Proteins co-purifying with wild-type FLAG-HA-EPOP versus a FLAG-HA-GFP control in human HEK293 cells

EPOP is a small protein that links the Elongin B/C heterodimer (ELOB/ELOC) to Polycomb repressive complex 2 (PRC2). It binds Elongin B/C through a BC-box motif near its N-terminus and binds PRC2 through its C-terminus. Wild-type EPOP carrying FLAG and HA tags, or a FLAG-HA-tagged GFP control, was stably expressed in HEK293 cells. Each bait was purified from whole-cell extracts on anti-FLAG beads, and the co-purifying proteins were identified by label-free mass spectrometry.

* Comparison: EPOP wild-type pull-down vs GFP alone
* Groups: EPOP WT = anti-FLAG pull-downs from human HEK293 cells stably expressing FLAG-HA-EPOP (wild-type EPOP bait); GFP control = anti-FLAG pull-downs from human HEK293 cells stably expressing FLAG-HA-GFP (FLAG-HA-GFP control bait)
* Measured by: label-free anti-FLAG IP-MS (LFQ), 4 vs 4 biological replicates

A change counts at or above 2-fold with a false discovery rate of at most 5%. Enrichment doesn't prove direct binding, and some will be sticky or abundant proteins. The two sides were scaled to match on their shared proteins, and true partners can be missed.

Of 538 proteins compared, 47 were enriched.

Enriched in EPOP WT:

| Gene name | Protein | Factor | Same direction in |
| --- | --- | --- | --- |
| MTF2 | Metal-response element-binding transcription factor 2 | 140× | 4/4 |
| ELOC | Elongin-C | 99× | 4/4 |
| EPOP | Elongin BC and Polycomb repressive complex 2-associated protein | 82× | 4/4 |
| SUZ12 | Polycomb protein SUZ12 | 38× | 4/4 |
| ELOB | Elongin-B | 31× | 4/4 |
| EZH1 | Histone-lysine N-methyltransferase EZH1 | 19× | 4/4 |
| RBBP4 | Histone-binding protein RBBP4 | 15× | 4/4 |
| RPL36 | Large ribosomal subunit protein eL36 | 10× | 3/3 |
| RSL1D1 | Ribosomal L1 domain-containing protein 1 | 9× | 3/3 |
| EZH2 | Histone-lysine N-methyltransferase EZH2 | 8.2× | 4/4 |
| MKI67 | Proliferation marker protein Ki-67 | 7.4× | 4/4 |
| RPL32 | Large ribosomal subunit protein eL32 | 7.2× | 3/3 |
| CEP170 | Centrosomal protein of 170 kDa | 6.9× | 4/4 |
| ZNF462 | Zinc finger protein 462 | 6.8× | 4/4 |
| TRMT1L | tRNA (guanine(27)-N(2))-dimethyltransferase | 5.9× | 3/3 |
| BPTF | Nucleosome-remodeling factor subunit BPTF | 4.6× | 4/4 |
| RPL30 | Large ribosomal subunit protein eL30 | 4.6× | 3/3 |
| SPEN | Msx2-interacting protein | 4.4× | 4/4 |
| RPL27 | Large ribosomal subunit protein eL27 | 4.3× | 3/3 |
| CTNND1 | Catenin delta-1 | 4.3× | 4/4 |
| RBBP7 | Histone-binding protein RBBP7 | 4.2× | 4/4 |
| MAP7D3 | MAP7 domain-containing protein 3 | 4× | 4/4 |
| RPL10A | Large ribosomal subunit protein uL1 | 3.7× | 3/3 |
| ZCCHC8 | Zinc finger CCHC domain-containing protein 8 | 3.6× | 4/4 |
| PHF3 | PHD finger protein 3 | 3.6× | 4/4 |
| ARHGEF2 | Rho guanine nucleotide exchange factor 2 | 3.5× | 4/4 |
| ZNF24 | Zinc finger protein 24 | 3.3× | 4/4 |
| ZFR | Zinc finger RNA-binding protein | 3.3× | 4/4 |
| RFC1 | Replication factor C subunit 1 | 3.2× | 4/4 |
| ZNF512B | Zinc finger protein 512B | 3.2× | 4/4 |
| SMARCA5 | SWI/SNF-related matrix-associated actin-dependent regulator of chromatin subfamily A member 5 | 3.1× | 4/4 |
| MRE11 | Double-strand break repair protein MRE11 | 2.8× | 4/4 |
| PELP1 | Proline-, glutamic acid- and leucine-rich protein 1 | 2.8× | 4/4 |
| ZNF143 | Zinc finger protein 143 | 2.7× | 4/4 |
| H2BC4/H2BC21 | Histone H2B type 1-C/E/F/G/I | 2.4× | 4/4 |
| MTA2 | Metastasis-associated protein MTA2 | 2.3× | 4/4 |
| EHMT2 | Histone-lysine N-methyltransferase EHMT2 | 2.3× | 4/4 |
| WIZ | Protein Wiz | 2.3× | 4/4 |
| RFC2 | Replication factor C subunit 2 | 2.2× | 4/4 |
| EHMT1 | Histone-lysine N-methyltransferase EHMT1 | 2.2× | 4/4 |

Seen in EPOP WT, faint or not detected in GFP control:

| Gene name | Protein | Replicates detected |
| --- | --- | --- |
| PHF19 | PHD finger protein 19 | 4/4 |
| PHF1 | PHD finger protein 1 | 4/4 |
| KPNA1 | Importin subunit alpha-5 | 4/4 |
| ZMYM4 | Zinc finger MYM-type protein 4 | 4/4 |
| UBQLN4 | Ubiquilin-4 | 4/4 |
| LIN54 | Protein lin-54 homolog | 4/4 |
| TCF25 | Ribosome quality control complex subunit TCF25 | 4/4 |

The most enriched partners fall into two groups: Elongin B and C, and PRC2 components. The PRC2 proteins include SUZ12, EZH1, EZH2, RBBP4, RBBP7 and the accessory subunits MTF2, PHF1 and PHF19. Several large-subunit ribosomal proteins are also enriched, and these are frequent background binders in FLAG pull-downs.